## ycf3, Photosystem I assembly protein Ycf3, Phaeodactylum tricornutum

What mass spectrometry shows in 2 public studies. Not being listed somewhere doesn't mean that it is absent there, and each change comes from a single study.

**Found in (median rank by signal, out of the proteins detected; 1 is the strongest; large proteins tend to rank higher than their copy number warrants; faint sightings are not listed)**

cultured cells [rank 1100 of 4000 (2 studies, 880 to 1300)]
cultured cells (Phaeodactylum tricornutum with Marinobacter sp.) [rank 1400 of 4300 (1 study)]
cultured cells (Phaeodactylum tricornutum with Rhodophyticola sp.) [rank 1500 of 4600 (1 study)]